# Trypanosoma cruzi TCDM_05559 Coiled-coil domain-containing protein 39

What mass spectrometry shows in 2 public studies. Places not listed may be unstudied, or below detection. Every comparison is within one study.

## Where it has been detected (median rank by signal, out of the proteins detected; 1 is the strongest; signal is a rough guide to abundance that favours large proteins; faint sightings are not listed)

- cultured cells  #1600 of 3400 (2 studies, 1300 to 1900)
- cultured cells (Trypanosoma cruzi with Rattus norvegicus)  #2100 of 3100 (1 study)

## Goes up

- Trypanosoma cruzi Sylvio X10 metacyclic trypomastigotes purified from culture vs Trypanosoma cruzi Sylvio X10 epimastigotes from axenic culture; metacyclic trypomastigotes vs epimastigotes: 2.8x (n=4)
- Trypanosoma cruzi Sylvio X10 cell culture-derived trypomastigotes from infected H9-C2 cardiomyocyte cultures vs Trypanosoma cruzi Sylvio X10 epimastigotes from axenic culture; cell-derived trypomastigotes vs epimastigotes: 1.9x (n=4)